## PC 14:0_21:1

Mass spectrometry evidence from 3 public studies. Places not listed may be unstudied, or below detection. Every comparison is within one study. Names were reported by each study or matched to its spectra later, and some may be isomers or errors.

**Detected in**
- liver (Mus musculus) [1 study]
- blood plasma (Mus musculus) [1 study]
- heart (Mus musculus) [1 study]

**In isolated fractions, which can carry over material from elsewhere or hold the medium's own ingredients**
- skeletal muscle, mitochondria (Mus musculus) [1 study]